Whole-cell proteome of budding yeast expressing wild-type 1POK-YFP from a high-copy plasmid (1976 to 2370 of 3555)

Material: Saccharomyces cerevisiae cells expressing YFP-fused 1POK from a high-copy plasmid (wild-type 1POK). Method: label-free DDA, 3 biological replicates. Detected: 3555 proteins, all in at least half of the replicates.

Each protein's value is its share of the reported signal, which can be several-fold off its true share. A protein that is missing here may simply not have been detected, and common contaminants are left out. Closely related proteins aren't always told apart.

ADP-ribosylation factor-binding protein GGA1 (GGA1): 58 ppm; mRNA cleavage and polyadenylation factor CLP1 (CLP1): 58 ppm; Mediator of RNA polymerase II transcription subunit 1 (MED1): 58 ppm; Low-affinity glucose transporter HXT3 (HXT3): 58 ppm; Lysophosphatidic acid:oleoyl-CoA acyltransferase 1 (LOA1): 58 ppm; Dolichyl-phosphate-mannose--protein mannosyltransferase 4 (PMT4): 58 ppm; Restriction of telomere capping protein 5 (RTC5): 58 ppm; Ribonuclease 3 (RNT1): 58 ppm; Nucleoporin ASM4 (ASM4): 58 ppm; Uncharacterized SVF1-like protein YLR225C (YLR225C): 58 ppm; FK506-binding protein 4 (FPR4): 58 ppm; Vacuolar protein-sorting-associated protein 60 (VPS60): 58 ppm; Guanine nucleotide-binding protein subunit beta (STE4): 57 ppm; Sorting nexin-4 (SNX4): 57 ppm; Probable alpha-1,6-mannosyltransferase MNN10 (MNN10): 57 ppm; mRNA stability protein IGO1 (IGO1): 57 ppm; U3 small nucleolar RNA-associated protein 11 (UTP11): 57 ppm; tRNA (adenine(58)-N(1))-methyltransferase non-catalytic subunit TRM6 (GCD10): 57 ppm; Aminodeoxychorismate synthase (ABZ1): 57 ppm; Serine/threonine-protein phosphatase PP1-1 (SIT4): 57 ppm; Uncharacterized protein YHR127W (YHR127W): 57 ppm; Mitochondrial pyrimidine nucleotide transporter RIM2 (RIM2): 57 ppm; Tryptophan--tRNA ligase, mitochondrial (MSW1): 57 ppm; Phospholipid-transporting ATPase DNF1 (DNF1): 57 ppm; Ethanolamine-phosphate cytidylyltransferase (ECT1): 57 ppm.
Phosphatidic acid phosphohydrolase 1 (PAH1): 57 ppm; GTPase-activating protein BEM3 (BEM3): 57 ppm; Uncharacterized protein YNL208W (YNL208W): 56 ppm; N-alpha-acetyltransferase 30 (MAK3): 56 ppm; mRNA stability protein IGO2 (IGO2): 56 ppm; Mannosyltransferase KTR6 (KTR6): 56 ppm; Bromodomain-containing factor 1 (BDF1): 56 ppm; Single-stranded DNA-binding protein RIM1, mitochondrial (RIM1): 56 ppm; High-affinity glucose transporter HXT2 (HXT2): 56 ppm; Nonsense-mediated mRNA decay protein 2 (NMD2): 56 ppm; Low molecular weight phosphotyrosine protein phosphatase (LTP1): 56 ppm; Mitochondrial division protein 1 (MDV1): 56 ppm; Protein OS-9 homolog (YOS9): 56 ppm; Ferulic acid decarboxylase 1 (FDC1): 56 ppm; Putative RNA-binding protein involved in heterochromatin assembly (NRP1): 56 ppm; Transcription initiation factor IIE subunit alpha (TFA1): 56 ppm; Proteasome chaperone 1 (PBA1): 56 ppm; Small ribosomal subunit protein uS15m (MRPS28): 56 ppm; Alpha-ketoglutarate dehydrogenase subunit 4, mitochondrial (YMR31): 56 ppm; Phosphatidylserine decarboxylase proenzyme 1, mitochondrial (PSD1): 56 ppm; Probable NADPH:adrenodoxin oxidoreductase, mitochondrial (ARH1): 56 ppm; Nucleoporin NUP53 (NUP53): 55 ppm; Cell division control protein 31 (CDC31): 55 ppm; Trans-aconitate 3-methyltransferase (TMT1): 55 ppm; GPN-loop GTPase 2 (GPN2): 55 ppm.
Peroxisomal ATPase PEX1 (PEX1): 55 ppm; Trafficking protein particle complex II-specific subunit 120 (TRS120): 55 ppm; Small ribosomal subunit protein mS45 (MRPS35): 55 ppm; Xylulose kinase (XKS1): 55 ppm; HAT1-interacting factor 1 (HIF1): 55 ppm; LSM complex subunit LSM2 (LSM2): 55 ppm; Inorganic pyrophosphatase, mitochondrial (PPA2): 55 ppm; Small ribosomal subunit protein uS8m (MRPS8): 55 ppm; Uncharacterized vacuolar membrane protein YNL115C (YNL115C): 55 ppm; Alpha1-proteinase inhibitor-degradation deficient protein 37 (ADD37): 55 ppm; Transcription factor BYE1 (BYE1): 55 ppm; Serine/threonine-protein kinase HAL5 (HAL5): 55 ppm; BEM1-interacting protein 1 (BOI1): 55 ppm; General negative regulator of transcription subunit 2 (CDC36): 55 ppm; Transcriptional regulatory protein RXT2 (RXT2): 55 ppm; Regulator of Ty1 transposition protein 107 (RTT107): 55 ppm; Small ribosomal subunit protein uS2m (MRP4): 55 ppm; Protein VHS2 (VHS2): 55 ppm; Protein interacting with Hsp90 1 (PIH1): 54 ppm; Glucose N-acetyltransferase 1 (GNT1): 54 ppm; Phospholipid-transporting ATPase accessory subunit LEM3 (LEM3): 54 ppm; Cell division control protein 1 (CDC1): 54 ppm; Protein ECM25 (ECM25): 54 ppm; Bud site selection protein 20 (BUD20): 54 ppm; SAGA complex subunit SPT7 (SPT7): 54 ppm.
tRNA (34-2'-O)-methyltransferase regulator RTT10 (RTT10): 54 ppm; Thiamine pyrophosphokinase (THI80): 54 ppm; Ribonuclease P/MRP protein subunit RPP1 (RPP1): 54 ppm; Protein PBN1 (PBN1): 54 ppm; Small ribosomal subunit protein mS26 (PET123): 54 ppm; tRNA N6-adenosine threonylcarbamoyltransferase (KAE1): 54 ppm; Pre-mRNA-processing ATP-dependent RNA helicase PRP5 (PRP5): 54 ppm; Ino eighty subunit 1 (IES1): 54 ppm; Transcription factor tau 95 kDa subunit (TFC1): 54 ppm; Transcription elongation factor 1 (ELF1): 54 ppm; Conserved oligomeric Golgi complex subunit 1 (COG1): 54 ppm; Sorting assembly machinery 50 kDa subunit (SAM50): 53 ppm; Phospholipid-transporting ATPase DRS2 (DRS2): 53 ppm; Serine/threonine-protein kinase PSK1 (PSK1): 53 ppm; Ribonuclease P protein component, mitochondrial (RPM2): 53 ppm; Large ribosomal subunit protein mL40 (MRPL28): 53 ppm; Activator of SKN7 protein 10 (ASK10): 53 ppm; Mannan polymerase I complex VAN1 subunit (VAN1): 53 ppm; Origin recognition complex subunit 5 (ORC5): 53 ppm; Mediator of RNA polymerase II transcription subunit 3 (PGD1): 53 ppm; Large ribosomal subunit protein bL17m (MRPL8): 53 ppm; DNA polymerase epsilon subunit B (DPB2): 53 ppm; Protein STB3 (STB3): 53 ppm; Small ribosomal subunit protein uS9m (MRPS9): 53 ppm; Ubiquitin-conjugating enzyme E2 7 (UBC7): 53 ppm.
ISWI one complex protein 3 (IOC3): 53 ppm; U2 small nuclear ribonucleoprotein A' (LEA1): 53 ppm; Protein SOP4 (SOP4): 53 ppm; THO complex subunit THP2 (THP2): 53 ppm; Guanine nucleotide-binding protein alpha-2 subunit (GPA2): 52 ppm; Dolichyl-phosphate beta-glucosyltransferase (ALG5): 52 ppm; Bud emergence protein 1 (BEM1): 52 ppm; Small ribosomal subunit protein mS46 (RSM28): 52 ppm; Uncharacterized protein YMR209C (YMR209C): 52 ppm; GTPase-activating protein GYP2 (MDR1): 52 ppm; RNA exonuclease 1 (RNH70): 52 ppm; Translation machinery-associated protein 16 (TMA16): 52 ppm; Co-chaperone protein SBA1 (SBA1): 52 ppm; AP-2 complex subunit beta (APL1): 52 ppm; Uncharacterized protein YMR295C (YMR295C): 52 ppm; Serine/threonine-protein kinase RIM11/MSD1 (RIM11): 52 ppm; Ubiquitin thioesterase OTU1 (OTU1): 52 ppm; UBX domain-containing protein 2 (UBX2): 52 ppm; Large ribosomal subunit protein uL10m (MRPL11): 52 ppm; Endoplasmic reticulum transmembrane protein 1 (YET1): 52 ppm; SNF1 protein kinase subunit beta-3 (GAL83): 52 ppm; Peroxisomal membrane protein PEX25 (PEX25): 52 ppm; 3-hydroxy-3-methylglutaryl-coenzyme A reductase 2 (HMG2): 52 ppm; DASH complex subunit DAD3 (DAD3): 52 ppm; General transcription and DNA repair factor IIH subunit TFB1 (TFB1): 52 ppm.
Protein MUM2 (MUM2): 52 ppm; Target of rapamycin complex 1 subunit TCO89 (TCO89): 51 ppm; Glutamine sensor PIB2 (PIB2): 51 ppm; Glucosidase 2 subunit beta (GTB1): 51 ppm; Condensin complex subunit 1 (YCS4): 51 ppm; Presequence translocated-associated motor subunit PAM17, mitochondrial (PAM17): 51 ppm; CDC25-like phosphatase YCH1 (YCH1): 51 ppm; Vacuolar ATPase assembly protein VMA22 (VMA22): 51 ppm; Synchronized import protein 1 (SYO1): 51 ppm; Cohesin subunit SCC3 (IRR1): 51 ppm; Integral membrane protein SED5 (SED5): 51 ppm; Atypical kinase COQ8, mitochondrial (COQ8): 51 ppm; Protein AST2 (AST2): 51 ppm; Thiosulfate sulfurtransferase RDL2, mitochondrial (RDL2): 51 ppm; SAGA complex/transcription factor TFIID complex subunit TAF10 (TAF10): 51 ppm; Mediator of RNA polymerase II transcription subunit 21 (SRB7): 51 ppm; Nucleoporin NUP100/NSP100 (NUP100): 51 ppm; GID complex subunit 1 (VID30): 51 ppm; ATP synthase subunit H, mitochondrial (ATP14): 51 ppm; Homocysteine/cysteine synthase (HSU1): 51 ppm; Vacuolar amino acid transporter 1 (AVT1): 50 ppm; Adenylate kinase isoenzyme 6 homolog FAP7 (FAP7): 50 ppm; Protein MAK16 (MAK16): 50 ppm; Dihydrofolate synthetase (FOL3): 50 ppm; DBF2 kinase activator protein MOB1 (MOB1): 50 ppm.
Mediator of RNA polymerase II transcription subunit 15 (GAL11): 50 ppm; [PIN+] prion protein RNQ1 (RNQ1): 50 ppm; Chromatin assembly factor 1 subunit A (RLF2): 50 ppm; Pre-mRNA polyadenylation factor FIP1 (FIP1): 50 ppm; DNA-directed RNA polymerases I, II, and III subunit RPABC5 (RPB10): 50 ppm; Large ribosomal subunit protein eL31B (RPL31B): 50 ppm; Cyclin CCL1 (CCL1): 50 ppm; Endoplasmic reticulum transmembrane protein 3 (YET3): 50 ppm; Small ribosomal subunit protein mS35 (RSM24): 50 ppm; Small ribosomal subunit protein uS3m (VAR1): 50 ppm; Exosome complex component RRP40 (RRP40): 50 ppm; Protein CFT1 (CFT1): 50 ppm; Ribosome-recycling factor, mitochondrial (RRF1): 49 ppm; Serine/threonine-protein phosphatase 4 regulatory subunit 2 (PSY4): 49 ppm; Sorting nexin-3 (SNX3): 49 ppm; Vacuolar serine-type carboxypeptidase ATG42 (ATG42): 49 ppm; Putative 6-phosphofructo-2-kinase/fructose-2,6-bisphosphatase YLR345W (YLR345W): 49 ppm; Condensin complex subunit 3 (YCG1): 49 ppm; Ubiquitin carboxyl-terminal hydrolase 10 (UBP10): 49 ppm; Mitochondrial inner membrane protein OXA1 (OXA1): 49 ppm; tRNA pseudouridine(38/39) synthase (DEG1): 49 ppm; Biotin synthase, mitochondrial (BIO2): 49 ppm; Ribosome biogenesis protein UTP30 (UTP30): 49 ppm; Protein SSO1 (SSO1): 49 ppm; Putative methyltransferase YMR310C (YMR310C): 49 ppm.
RNA-binding protein SGN1 (SGN1): 49 ppm; Large ribosomal subunit protein mL58 (MRPL20): 49 ppm; Vacuolar protein sorting-associated protein 45 (VPS45): 49 ppm; Uncharacterized protein YPL067C (YPL067C): 49 ppm; Protein NIP100 (NIP100): 49 ppm; Protein ATP12, mitochondrial (ATP12): 49 ppm; MAU2 chromatid cohesion factor homolog (SCC4): 49 ppm; pH-response regulator protein palA/RIM20 (RIM20): 49 ppm; General amino acid permease AGP1 (AGP1): 49 ppm; Hexaprenyl pyrophosphate synthase, mitochondrial (COQ1): 49 ppm; Mitochondrial import inner membrane translocase subunit TIM10 (TIM10): 49 ppm; Oligoribonuclease, mitochondrial (REX2): 49 ppm; Chromatin modification-related protein EAF3 (EAF3): 49 ppm; Carboxypeptidase Y (PRC1): 48 ppm; 5-formyltetrahydrofolate cyclo-ligase (FAU1): 48 ppm; DNA-directed RNA polymerase III subunit RPC8 (RPC25): 48 ppm; Cytoplasmic 60S subunit biogenesis factor REI1 (REI1): 48 ppm; Probable proline--tRNA ligase, mitochondrial (AIM10): 48 ppm; Large ribosomal subunit protein mL38 (MRPL35): 48 ppm; Transcription initiation factor TFIID subunit 1 (TAF1): 48 ppm; Small ribosomal subunit protein uS4m (NAM9): 48 ppm; 5'-deoxynucleotidase YBR242W (YBR242W): 48 ppm; Uncharacterized protein YER152C (YER152C): 48 ppm; Exocyst complex component EXO70 (EXO70): 48 ppm; Protein STE5 (STE5): 48 ppm.
Endopolyphosphatase (PPN1): 48 ppm; Mitochondrial import receptor subunit TOM7 (TOM7): 48 ppm; Iron transport multicopper oxidase FET3 (FET3): 48 ppm; Nucleoporin NUP1 (NUP1): 48 ppm; Protein CAF130 (CAF130): 48 ppm; Protein transport protein BET1 (BET1): 48 ppm; Phosphatidylinositol 4,5-bisphosphate-binding protein SLM1 (SLM1): 48 ppm; Serine/threonine-protein phosphatase 4 catalytic subunit (PPH3): 48 ppm; Exosome complex component SKI6 (SKI6): 48 ppm; Glutathione-specific gamma-glutamylcyclotransferase (GCG1): 48 ppm; DNA-directed RNA polymerase II subunit RPB9 (RPB9): 48 ppm; Ribosomal lysine N-methyltransferase 4 (RKM4): 48 ppm; CDC48-associated ubiquitin-like/zinc finger protein 1 (CUZ1): 48 ppm; Protein WHI4 (WHI4): 48 ppm; Replication factor A protein 3 (RFA3): 47 ppm; Probable 1,3-beta-glucanosyltransferase GAS3 (GAS3): 47 ppm; 52_1m3u-wt: 47 ppm; Glycerol-3-phosphate O-acyltransferase 2 (GPT2): 47 ppm; Protein SRN2 (SRN2): 47 ppm; Altered inheritance rate of mitochondria protein 29 (AIM29): 47 ppm; Protein SIP5 (SIP5): 47 ppm; Protein SBE22 (SBE22): 47 ppm; Nitrogen permease reactivator protein (NPR1): 47 ppm; Protein N-terminal amidase (NTA1): 47 ppm; Small ribosomal subunit protein uS17m (MRPS17): 47 ppm.
Target of rapamycin complex 1 subunit KOG1 (KOG1): 47 ppm; SAGA complex subunit ADA2 (ADA2): 47 ppm; NADH kinase POS5, mitochondrial (POS5): 47 ppm; ATP synthase assembly factor FMC1, mitochondrial (FMC1): 47 ppm; rRNA-processing protein FCF2 (FCF2): 47 ppm; Uncharacterized protein YOR238W (YOR238W): 46 ppm; Transcription initiation factor TFIID subunit 2 (TAF2): 46 ppm; Serine/threonine-protein kinase TDA1 (TDA1): 46 ppm; Transcription factor tau 131 kDa subunit (TFC4): 46 ppm; Dehydrodolichyl diphosphate synthase complex subunit RER2 (RER2): 46 ppm; Inner nuclear membrane protein SRC1 (SRC1): 46 ppm; LSM complex subunit LSM5 (LSM5): 46 ppm; Protein RER1 (RER1): 46 ppm; SIR4-interacting protein SIF2 (SIF2): 46 ppm; Protein PSP1 (PSP1): 46 ppm; Outer spore wall protein 7 (OSW7): 46 ppm; Poly(A) ribonuclease POP2 (POP2): 46 ppm; Protein MAM3 (MAM3): 46 ppm; Nuclear polyadenylated RNA-binding protein NAB2 (NAB2): 46 ppm; Ribosome production factor 1 (RPF1): 46 ppm; ATP synthase subunit J, mitochondrial (ATP18): 46 ppm; Mitogen-activated protein kinase FUS3 (FUS3): 46 ppm; V0 assembly protein 1 (VOA1): 46 ppm; Small nuclear ribonucleoprotein-associated protein B (SMB1): 46 ppm; SWI/SNF chromatin-remodeling complex subunit SWI1 (SWI1): 46 ppm.
Small ribosomal subunit protein mS27 (MRP13): 45 ppm; Mediator of RNA polymerase II transcription subunit 11 (MED11): 45 ppm; Protein FMP27, mitochondrial (FMP27): 45 ppm; Transcription initiation factor IIA large subunit (TOA1): 45 ppm; Putative uncharacterized protein YHR045W (YHR045W): 45 ppm; HDA1 complex subunit 2 (HDA2): 45 ppm; mRNA export factor GLE2 (GLE2): 45 ppm; Acetyl-CoA carboxylase, mitochondrial (HFA1): 45 ppm; Aminodeoxychorismate lyase (ABZ2): 45 ppm; Inhibitory regulator protein IRA1 (IRA1): 45 ppm; Protein JSN1 (JSN1): 45 ppm; ER-localized J domain-containing protein 5 (ERJ5): 45 ppm; DNA repair and recombination protein RAD52 (RAD52): 45 ppm; Ino eighty subunit 3 (IES3): 45 ppm; Kinetochore protein NUF2 (NUF2): 45 ppm; Acyl-protein thioesterase 1 (YLR118C): 45 ppm; E3 ubiquitin-protein ligase HUL5 (HUL5): 45 ppm; Dol-P-Man:Man(7)GlcNAc(2)-PP-Dol alpha-1,6-mannosyltransferase (ALG12): 45 ppm; Spindle pole body component SPC98 (SPC98): 45 ppm; Uncharacterized protein YNL193W (YNL193W): 45 ppm; Pre-mRNA-processing factor 19 (PRP19): 44 ppm; Sister chromatid cohesion protein DCC1 (DCC1): 44 ppm; Vacuolar protein sorting-associated protein 9 (VPS9): 44 ppm; Peroxisomal membrane protein PMP27 (PEX11): 44 ppm; Mitochondrial peculiar membrane protein 1 (MPM1): 44 ppm.
Uncharacterized mitochondrial membrane protein FMP10 (FMP10): 44 ppm; Mediator of replication checkpoint protein 1 (MRC1): 44 ppm; Protein adenylyltransferase SelO, mitochondrial (FMP40): 44 ppm; Protein PDC2 (PDC2): 44 ppm; Flavin adenine dinucleotide synthase (FAD1): 44 ppm; Putative pyridoxal kinase BUD17 (BUD17): 44 ppm; Transcription initiation factor TFIID subunit 4 (TAF4): 44 ppm; Serine/threonine-protein kinase KSP1 (KSP1): 44 ppm; Uncharacterized RNA-binding protein YGR250C (YGR250C): 44 ppm; Mitochondrial import inner membrane translocase subunit TIM14 (PAM18): 44 ppm; Bud site selection protein 22 (BUD22): 44 ppm; Serine/threonine-protein kinase BUR1 (SGV1): 44 ppm; Glycerophosphocholine phosphodiesterase GDE1 (GDE1): 44 ppm; Intermediate cleaving peptidase 55 (ICP55): 44 ppm; Vacuolar membrane-associated protein IML1 (IML1): 44 ppm; Iron transport multicopper oxidase FET5 (FET5): 44 ppm; tRNA-dihydrouridine(20) synthase [NAD(P)+] (SMM1): 44 ppm; Casein kinase II subunit beta' (CKB2): 44 ppm; Spermine synthase SPE4 (SPE4): 44 ppm; SEH-associated protein 4 (SEA4): 44 ppm; Inactive metallocarboxypeptidase ECM14 (ECM14): 43 ppm; Probable alcohol acetyltransferase (IMO32): 43 ppm; UDP-N-acetylglucosamine transferase subunit ALG13 (ALG13): 43 ppm; SAGA complex subunit NGG1 (NGG1): 43 ppm; Damage response protein 1 (DAP1): 43 ppm.
Proline-rich protein LAS17 (LAS17): 43 ppm; Phosphatidate cytidylyltransferase (CDS1): 43 ppm; Protein SKG6 (SKG6): 43 ppm; Transcription initiation factor IIB (SUA7): 43 ppm; Pre-mRNA-splicing factor PRP21 (PRP21): 43 ppm; Protein FMP16, mitochondrial (FMP16): 43 ppm; tRNA (uracil(54)-C(5))-methyltransferase (TRM2): 43 ppm; Pyruvate decarboxylase isozyme 2 (PDC5): 43 ppm; Transcriptional regulatory protein SDS3 (SDS3): 43 ppm; Small nuclear ribonucleoprotein Sm D2 (SMD2): 43 ppm; Epsin-4 (ENT4): 43 ppm; Homocitrate synthase, cytosolic isozyme (LYS20): 43 ppm; GTP-binding protein RHO2 (RHO2): 43 ppm; Protein CAF40 (CAF40): 43 ppm; Cytochrome c oxidase subunit 9, mitochondrial (COX9): 43 ppm; Suppressor of lethality of KEX2 GAS1 double null mutant protein 1 (SKG1): 43 ppm; Large ribosomal subunit protein eL24B (RPL24B): 43 ppm; Suppressor of disruption of TFIIS (SDT1): 42 ppm; Histone-lysine N-methyltransferase, H3 lysine-36 specific (SET2): 42 ppm; Small nuclear ribonucleoprotein Sm D3 (SMD3): 42 ppm; Glycolytic genes transcriptional activator GCR2 (GCR2): 42 ppm; Uncharacterized protein YER034W (YER034W): 42 ppm; Putative ATP-dependent RNA helicase YLR419W (YLR419W): 42 ppm; Nicotinamide mononucleotide adenylyltransferase (POF1): 42 ppm; Protein SHQ1 (SHQ1): 42 ppm.
Protein transport protein SEC39 (SEC39): 42 ppm; cAMP-dependent protein kinase type 2 (TPK2): 42 ppm; Eisosome protein SEG2 (SEG2): 42 ppm; Small ribosomal subunit protein uS19m (RSM19): 42 ppm; 6-phosphogluconolactonase-like protein 1 (SOL1): 42 ppm; Translation initiation factor eIF2 assembly protein (CDC123): 42 ppm; Nucleoporin POM34 (POM34): 42 ppm; Elongator complex protein 6 (ELP6): 42 ppm; U2 snRNP component HSH155 (HSH155): 42 ppm; Monothiol glutaredoxin-3 (GRX3): 42 ppm; Ubiquitin-ribosomal protein eS31 fusion protein (RPS31): 42 ppm; 60S ribosome subunit biogenesis protein NOP8 (NOP8): 42 ppm; Inositol-3-phosphate synthase (INO1): 42 ppm; Uncharacterized protein ANR2 (ANR2): 42 ppm; Heat shock transcription factor (HSF1): 41 ppm; Iron sulfur cluster assembly protein 2, mitochondrial (ISU2): 41 ppm; Protein DOS2 (DOS2): 41 ppm; Sorting assembly machinery 37 kDa subunit (SAM37): 41 ppm; Inositol phosphosphingolipids phospholipase C (ISC1): 41 ppm; Small ribosomal subunit protein mS33 (RSM27): 41 ppm; V-type proton ATPase subunit c (VMA3): 41 ppm; Chitin synthase 3 (CHS3): 41 ppm; Intrastrand cross-link recognition protein (IXR1): 41 ppm; Negative growth regulatory protein NGR1 (NGR1): 41 ppm; Repressible acid phosphatase (PHO5): 41 ppm.
YAP1-binding protein 1 (YBP1): 41 ppm; Adenine phosphoribosyltransferase 2 (APT2): 41 ppm; Vacuolar basic amino acid transporter 4 (VBA4): 41 ppm; tRNA wybutosine-synthesizing protein 4 (PPM2): 41 ppm; GTP-binding protein YPT32/YPT11 (YPT32): 41 ppm; Bud site selection protein 4 (BUD4): 41 ppm; Putative endoplasmic reticulum mannosidase MNL2 (MNL2): 41 ppm; Large ribosomal subunit protein eL22B (RPL22B): 41 ppm; Putative redox protein FMP46, mitochondrial (FMP46): 41 ppm; Nicotinamide riboside kinase (NRK1): 41 ppm; Transmembrane 9 superfamily member 1 (EMP70): 41 ppm; Uncharacterized protein YHR138C (YHR138C): 41 ppm; Protein MLF3 (MLF3): 40 ppm; Ribosomal RNA-processing protein 17 (RRP17): 40 ppm; Protein SCO2, mitochondrial (SCO2): 40 ppm; Probable intramembrane protease YKL100C (YKL100C): 40 ppm; Geranylgeranyl transferase type-2 subunit beta (BET2): 40 ppm; Regulatory protein PHO2 (PHO2): 40 ppm; Magnesium transporter ALR1 (ALR1): 40 ppm; Delta(24(24(1)))-sterol reductase ERG4 (ERG4): 40 ppm; Tubulin gamma chain (TUB4): 40 ppm; Mitochondrial outer membrane protein OM14 (OM14): 40 ppm; GTPase-activating protein GYP7 (GYP7): 40 ppm; N-terminal acetyltransferase B complex catalytic subunit NAT3 (NAT3): 40 ppm; GID complex subunit 8 (GID8): 40 ppm.
Signal peptidase complex catalytic subunit SEC11 (SEC11): 40 ppm; Asparagine synthetase domain-containing protein YML096W (YML096W): 40 ppm; Peroxisomal targeting signal receptor (PEX5): 40 ppm; Protein HLJ1 (HLJ1): 40 ppm; Cop9 signalosome complex subunit 12 (CSN12): 40 ppm; Cell division control protein 25 (CDC25): 40 ppm; Large ribosomal subunit protein bL19m (IMG1): 40 ppm; DNA mismatch repair protein MLH1 (MLH1): 40 ppm; Carboxypeptidase Y-deficient protein 8 (PEP8): 40 ppm; Protein PEA2 (PEA2): 40 ppm; Carbonic anhydrase (NCE103): 40 ppm; Serine/threonine-protein kinase PSK2 (PSK2): 39 ppm; Phospholipid-transporting ATPase NEO1 (NEO1): 39 ppm; NADPH-dependent diflavin oxidoreductase 1 (TAH18): 39 ppm; Actin-like protein ARP6 (ARP6): 39 ppm; Inhibitory regulator protein IRA2 (IRA2): 39 ppm; Uncharacterized protein YCR016W (YCR016W): 39 ppm; General transcription and DNA repair factor IIH subunit TFB2 (TFB2): 39 ppm; Actin-related protein 2/3 complex subunit 4 (ARC19): 39 ppm; Large ribosomal subunit protein bL27m (MRP7): 39 ppm.